== Homo sapiens Serine/threonine-protein phosphatase 6 regulatory ankyrin repeat subunit A (ANKRD28) (entries 1 to 235 of 471) ==

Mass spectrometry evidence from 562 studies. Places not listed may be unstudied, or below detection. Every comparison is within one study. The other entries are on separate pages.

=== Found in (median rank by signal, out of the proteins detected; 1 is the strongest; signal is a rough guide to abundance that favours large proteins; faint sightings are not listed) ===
SK-MEL-2 cells — rank 590 of 6600 (1 study)
K029A cells — rank 720 of 6600 (1 study)
LPS141 cells — rank 920 of 6600 (1 study)
D283 Med cells — rank 1200 of 9600 (1 study)
pancreatic cancer cells — rank 1100 of 7000 (2 studies, 730 to 1400)
iPSC-derived retinal pigment epithelium — rank 1400 of 7600 (1 study)
melanoma cells — rank 1400 of 7400 (1 study)
blood — rank 990 of 3400 (1 study)
SNU-C5 cells (Homo sapiens with Escherichia coli) — rank 1700 of 9100 (1 study)
1321N1 cells — rank 1800 of 11000 (1 study)
LS180 cells — rank 1900 of 11000 (1 study)
LM2 cells — rank 1600 of 7400 (1 study)
cultured breast cell line — rank 1600 of 6900 (1 study)
SNU-C5 cells — rank 1700 of 8000 (1 study)
MDA-MB-231-LM2 cells — rank 1500 of 5600 (1 study)
HFFF2 cells (Homo sapiens with Human betaherpesvirus 5) — rank 1700 of 6800 (1 study)
prostate cancer organoids — rank 1800 of 7100 (1 study)
cervical squamous cell carcinoma cells — rank 1700 of 6300 (1 study)
olfactory neuroepithelial cells — rank 1200 of 2900 (1 study)
HFFF2 cells — rank 1800 of 6700 (1 study)
MNT-1 cells — rank 1700 of 5800 (2 studies, 1500 to 1800)
MDA-MB-468 cells — rank 1800 of 6700 (3 studies, 1600 to 3500)
sperm — rank 1300 of 3300 (8 studies, middle half 1100 to 1300)
UPMM3 cells — rank 1300 of 3200 (1 study)
mammary xenograft tumor (Homo sapiens with Mus musculus) — rank 2100 of 8100 (1 study)
UPMM2 cells — rank 1300 of 3000 (1 study)
143B cells — rank 1600 of 4500 (1 study)
NCI-H292 cells — rank 1800 of 6000 (1 study)
JJN-3 cells — rank 2200 of 8400 (1 study)
BT-549 cells — rank 2100 of 7000 (3 studies, 1900 to 3800)
GP2d cells — rank 1900 of 6200 (1 study)
HEK293T cells (Homo sapiens with Severe acute respiratory syndrome coronavirus 2) — rank 1800 of 5200 (1 study)
mesenchymal stem cells — rank 2100 of 6900 (2 studies, 1400 to 2800)
blood platelets — rank 1600 of 3700 (2 studies, 1200 to 2000)
OCI cells — rank 1400 of 2900 (1 study)
iPSC-derived astrocytes (Homo sapiens with JC polyomavirus) — rank 2300 of 7600 (1 study)
bronchoalveolar lavage fluid — rank 1800 of 4600 (1 study)
SNU-387 cells — rank 2100 of 6300 (2 studies, 520 to 3700)
HUVEC-CS cells — rank 2100 of 5900 (1 study)
EA.hy926 cells — rank 2400 of 7900 (2 studies, 1100 to 3700)
germinal vesicle oocytes — rank 2100 of 6000 (1 study)
H4 cells — rank 1900 of 5100 (1 study)
SK-MEL-28 cells — rank 2800 of 11000 (1 study)
U1 cells (Homo sapiens with Human immunodeficiency virus 1) — rank 2200 of 6400 (1 study)
OCI-Ly1 cells — rank 2500 of 7900 (1 study)
Hep3B2.1-7 cells — rank 2300 of 6600 (1 study)
NALM-6 cells — rank 2500 of 8100 (1 study)
SW480 and SW620 cells — rank 1700 of 3700 (1 study)
thymus — rank 1600 of 3100 (1 study)
VCaP cells — rank 2400 of 7100 (1 study)
MCF7 and T47D cells — rank 2500 of 7400 (1 study)
PC-3 cells — rank 2400 of 6900 (5 studies, 1400 to 3500)
GAMG cells — rank 2600 of 7400 (1 study)
SCaBER cells — rank 2200 of 5400 (1 study)
WaGa cells (Homo sapiens with Merkel cell polyomavirus) — rank 1900 of 4200 (1 study)
GSC456 glioblastoma stem cells — rank 2500 of 7000 (1 study)
endothelial colony forming cells — rank 2800 of 8300 (1 study)
Flp-In 293 cells — rank 2700 of 7700 (1 study)
colorectal adenoma — rank 2400 of 6300 (2 studies, 1300 to 3500)
CD34+ hematopoietic stem/progenitor cells — rank 2600 of 7000 (1 study)
TEX cells — rank 2500 of 6800 (1 study)
H4 neuroglioma cells — rank 1800 of 3500 (1 study)
K562 cells — rank 2500 of 6100 (21 studies, middle half 2000 to 3100)
platelets — rank 1900 of 3500 (5 studies, 1400 to 2600)
PANC-1 cells — rank 2700 of 7200 (4 studies, 1500 to 4600)
MIA PaCa-2 cells — rank 2500 of 6500 (6 studies, 2100 to 3800)
NCI-H929 cells — rank 2900 of 8500 (1 study)
MOLT-4 cells — rank 2400 of 5600 (2 studies, 1800 to 2900)
Merkel cell carcinoma xenograft tumor (Homo sapiens with Mus musculus) — rank 3300 of 11000 (1 study)
HPAC cells — rank 2500 of 6100 (1 study)
U937 cells — rank 2400 of 5800 (5 studies, 2000 to 2700)
NCI-H660 cells — rank 3100 of 9500 (1 study)
SNU-423 cells — rank 2600 of 6600 (1 study)
MD55A3 cells — rank 2800 of 7700 (1 study)
naive pluripotent stem cells — rank 2100 of 4300 (1 study)
NCI-H1568 cells — rank 2700 of 7200 (1 study)
retinal pigment epithelium — rank 2700 of 7100 (1 study)
HMy2.C1R cells — rank 2800 of 7700 (1 study)
mesangial cells — rank 2700 of 6800 (1 study)
MKL-1 cells (Homo sapiens with Merkel cell polyomavirus) — rank 2100 of 3900 (1 study)
glioma stem cells — rank 2800 of 7000 (1 study)
OV81.2 cells — rank 2800 of 7200 (1 study)
A549 cells (Homo sapiens with Influenza B virus) — rank 2400 of 5300 (1 study)
U2OS cells — rank 2900 of 7500 (8 studies, middle half 2600 to 3400)
UM-UC-3 cells — rank 2100 of 4100 (2 studies, 1900 to 2400)
Jurkat cells — rank 2800 of 6800 (11 studies, middle half 1700 to 3300)
Ramos cells — rank 2500 of 5500 (4 studies, 1700 to 3300)
RKO cells — rank 2700 of 6500 (6 studies, 1900 to 4500)
MRC-5 cells (Homo sapiens with Simian adenovirus Y25 with Severe acute respiratory syndrome coronavirus 2) — rank 2600 of 5900 (1 study)
MM.1S cells — rank 2500 of 5400 (5 studies, 2100 to 3100)
fibroblasts (Homo sapiens with Murine respirovirus) — rank 2900 of 7300 (1 study)
KG-1 cells — rank 2600 of 6000 (1 study)
bladder cancer cell lines — rank 2400 of 4900 (1 study)
fibroblasts (Homo sapiens with human cytomegalovirus) — rank 2800 of 6600 (1 study)
A375 cells — rank 2700 of 6100 (11 studies, middle half 2500 to 3100)
HL-60 cells — rank 2500 of 5500 (4 studies, 1300 to 3600)
MCF7-TR cells — rank 1900 of 3100 (1 study)
NB1 cells — rank 3100 of 8300 (2 studies, 2900 to 3300)
KBM-7 cells — rank 3000 of 7500 (1 study)
SCC13 cells — rank 2300 of 4400 (1 study)
Kasumi-1 cells — rank 2500 of 5000 (2 studies, 1900 to 3000)
H460 cells — rank 2800 of 6500 (1 study)
Huh1 cells — rank 2700 of 5900 (2 studies, 2300 to 3000)
hippocampus — rank 2200 of 4100 (1 study)
A549 cells (Homo sapiens with Simian adenovirus Y25 with Severe acute respiratory syndrome coronavirus 2) — rank 2800 of 6400 (1 study)
MRC-5 cells — rank 2700 of 5900 (1 study)
HEL cells — rank 2600 of 5500 (1 study)
SW480 cells — rank 3200 of 8200 (4 studies, 2500 to 4700)
LM3 cells — rank 2600 of 5300 (1 study)
OMM2.5 cells — rank 2000 of 3400 (1 study)
trophectoderm-like cells — rank 3300 of 8600 (1 study)
LNCaP cells — rank 2800 of 6300 (5 studies, 1900 to 4100)
SK-BR-3 cells — rank 2700 of 5700 (2 studies, 1800 to 3600)
HEK293T cells — rank 2800 of 6200 (27 studies, middle half 2200 to 3700)
MCF-7 cells — rank 3000 of 6900 (15 studies, middle half 2400 to 3800)
synovial membrane — rank 3000 of 7000 (1 study)
embryonic stem cells — rank 3200 of 8100 (4 studies, 2300 to 3300)
Ishikawa cells — rank 2600 of 5400 (2 studies, 2500 to 2700)
fibroblasts — rank 3000 of 7000 (4 studies, 2700 to 5300)
MOLT-16 cells — rank 2100 of 3400 (1 study)
MEL202 R625G-DEG cells — rank 3200 of 7900 (1 study)
organotypic epidermis — rank 3000 of 6700 (1 study)
A431 cells — rank 3300 of 8000 (2 studies, 2300 to 4200)
SaOS-2 cells — rank 3000 of 7000 (1 study)
BxPC-3 cells — rank 2100 of 3400 (2 studies)
SW1990 cells — rank 3100 of 7000 (1 study)
NT2-D1 cells — rank 2600 of 4800 (1 study)
Huh7 cells (Homo sapiens with MERS coronavirus) — rank 3000 of 6900 (1 study)
LS1034 cells — rank 3300 of 7900 (1 study)
bronchial epithelial cells (Homo sapiens with Severe acute respiratory syndrome-related coronavirus) — rank 2700 of 5400 (1 study)
HFFF-TERT fibroblasts (Homo sapiens with human cytomegalovirus) — rank 3100 of 7300 (1 study)
lymphoma cell lines — rank 3500 of 9100 (1 study)
MelJuSo cells — rank 3000 of 6700 (1 study)
HCCLM3 cells — rank 2800 of 5800 (1 study)
KCNR cells — rank 3500 of 8700 (1 study)
KM12 cells — rank 2800 of 5500 (2 studies, 2500 to 3000)
T-ALL cells — rank 3200 of 7500 (1 study)
EOL-1 cells — rank 2800 of 5900 (1 study)
HCT-15 cells — rank 2900 of 5900 (2 studies, 1300 to 4400)
HT-1080 cells — rank 3000 of 6200 (2 studies, 2400 to 3500)
thoracic aorta — rank 3100 of 6800 (1 study)
PSN1 cells — rank 3600 of 8900 (1 study)
iPSC-derived myoblasts — rank 2900 of 5700 (1 study)
T47D cells — rank 2900 of 5700 (4 studies, 2000 to 3800)
KG-1a cells — rank 2900 of 6000 (1 study)
bronchial epithelial cells (Homo sapiens with Severe acute respiratory syndrome coronavirus 2) — rank 2800 of 5400 (1 study)
BT-20 cells — rank 3400 of 8100 (1 study)
HFFF-TERT fibroblasts (Homo sapiens with Human betaherpesvirus 5) — rank 3400 of 7800 (1 study)
2-cell embryo — rank 3000 of 6100 (1 study)
umbilical vein endothelial cells — rank 3100 of 6500 (1 study)
SUM159PT cells — rank 2900 of 5600 (5 studies, 1800 to 3600)
WM239A cells — rank 3200 of 7200 (1 study)
OVCAR-8 cells — rank 3000 of 6300 (2 studies, 2700 to 3400)
SK-MEL-239 cells — rank 2600 of 4700 (1 study)
HT-29 cells — rank 3500 of 8300 (4 studies, 1300 to 5300)
cardiac organoids — rank 3100 of 6600 (1 study)
cultured cancer cells — rank 3500 of 8300 (1 study)
dental pulp stem cells — rank 2500 of 4400 (1 study)
lung — rank 3800 of 9800 (2 studies, 3700 to 4000)
IGROV1 cells — rank 2800 of 5200 (1 study)
P12-ICHIKAWA cells — rank 2200 of 3300 (1 study)
U-87 MG cells — rank 3400 of 7900 (2 studies, 2700 to 4200)
bronchial epithelial cells — rank 2900 of 5500 (1 study)
OVCAR-3 cells — rank 3600 of 8700 (2 studies, 3000 to 4200)
NIH:OVCAR-3 cells — rank 2700 of 4900 (1 study)
A2780 cells — rank 3300 of 7300 (3 studies, 2800 to 4700)
SH-SY5Y cells — rank 3400 of 7500 (12 studies, middle half 2800 to 4100)
MDA-MB-231 cells — rank 3000 of 6000 (18 studies, middle half 2500 to 3600)
NCI-H1975 cells — rank 3500 of 7900 (1 study)
skin fibroblasts — rank 3200 of 6500 (2 studies, 2400 to 4000)
peripheral blood leukocytes — rank 2500 of 4100 (1 study)
hTERT RPE-1 cells — rank 3500 of 7800 (2 studies, 3300 to 3700)
PeTa cells — rank 2400 of 3700 (1 study)
head and neck squamous cell carcinoma tumor — rank 3800 of 9200 (1 study)
ARPE-19 cells — rank 3600 of 8300 (1 study)
telencephalic organoids — rank 3000 of 5900 (1 study)
NB4 cells — rank 3100 of 6000 (1 study)
cortical organoids — rank 3100 of 6100 (1 study)
cancer cell lines — rank 3300 of 6900 (2 studies, 2800 to 3800)
exocrine pancreas — rank 3100 of 5800 (2 studies, 2800 to 3400)
Caco-2 cells — rank 3400 of 7100 (2 studies, 2400 to 4400)
SD-1 cells — rank 3000 of 5700 (1 study)
BT-474 cells — rank 3100 of 5800 (4 studies, 1800 to 4000)
A549 cells — rank 3300 of 6500 (19 studies, middle half 2900 to 4200)
HCT116 cells — rank 3300 of 6500 (18 studies, middle half 2600 to 3800)
Capan-2 cells — rank 2800 of 4900 (1 study)
HPAF-II cells — rank 2800 of 4900 (1 study)
MV4-11 cells — rank 3500 of 7400 (3 studies, 3300 to 4700)
iPSC-derived neuronal cells — rank 3600 of 7600 (1 study)
Huh7 cells (Homo sapiens with SARS coronavirus) — rank 3300 of 6500 (1 study)
esophagus — rank 3200 of 6000 (1 study)
anterior lens capsule — rank 3000 of 5500 (1 study)
A549 cells (Homo sapiens with Influenza A virus) — rank 3400 of 7100 (4 studies, 2700 to 4300)
foreskin fibroblasts — rank 3500 of 7200 (1 study)
iPSC-derived midbrain progenitor cells — rank 3400 of 6700 (1 study)
pancreatic stellate cells — rank 2700 of 4200 (1 study)
colorectal cancer organoids — rank 3300 of 6400 (1 study)
RC-K8 cells — rank 3700 of 7800 (1 study)
BLM cells — rank 3600 of 7700 (1 study)
22Rv1 cells — rank 3200 of 6000 (5 studies, 1400 to 4400)
iPSC-derived neural cells — rank 3800 of 8300 (1 study)
prostate cancer cells — rank 4100 of 9600 (1 study)
MCF10A cells — rank 3600 of 7400 (3 studies, 2000 to 4000)
MOLM-13 cells — rank 3200 of 5800 (3 studies, 2300 to 5000)
LUHMES cells — rank 2900 of 4700 (2 studies, 2000 to 3800)
OCI-AML5 cells — rank 3200 of 5900 (1 study)
HepG2 cells — rank 3700 of 7700 (13 studies, middle half 2900 to 3900)
DLD-1 cells — rank 3400 of 6600 (5 studies, 2600 to 3600)
Hs 578T cells — rank 3200 of 5600 (2 studies, 2700 to 3600)
OCI-AML3 cells — rank 2700 of 4100 (1 study)
ML-2 cells — rank 3200 of 5800 (1 study)
cerebral organoids — rank 3600 of 7200 (4 studies, 2000 to 4500)
SK-HEP-1 cells — rank 2500 of 3600 (1 study)
testis — rank 3200 of 5700 (1 study)
articular chondrocytes — rank 3600 of 7200 (1 study)
pluripotent stem cells — rank 3200 of 5600 (1 study)
Ewing sarcoma xenograft tumors (Homo sapiens with Mus musculus) — rank 3200 of 5600 (1 study)
TIG-3 cells — rank 3500 of 6700 (1 study)
VL-17A cells — rank 3300 of 6100 (1 study)
1BR3-hTERT cells — rank 3700 of 7400 (1 study)
cancer-associated fibroblasts — rank 3500 of 6700 (2 studies, 3000 to 4000)
SW1463 cells — rank 4000 of 8600 (1 study)
RS4;11 cells — rank 3300 of 5800 (1 study)
AML cells — rank 3200 of 5700 (3 studies, 2000 to 3700)
SK-MEL-147 cells — rank 3800 of 8000 (1 study)
HFF-1 cells — rank 3600 of 7200 (2 studies, 3300 to 4000)
HaCaT cells — rank 3900 of 8400 (3 studies, 3800 to 4300)
SET-2 cells — rank 3300 of 5900 (1 study)
T-REx-293 cells — rank 3600 of 7100 (2 studies, 3000 to 4200)
HEK293 Flp-In cells — rank 4000 of 8400 (1 study)
ME-1 cells — rank 3300 of 5800 (1 study)
induced pluripotent stem cells — rank 3800 of 7800 (11 studies, middle half 3600 to 4000)
induced neurons — rank 3800 of 7600 (3 studies, 3500 to 4000)
HEK293 cells — rank 3700 of 7100 (28 studies, middle half 2700 to 4100)
ES-2 cells — rank 3000 of 4800 (1 study)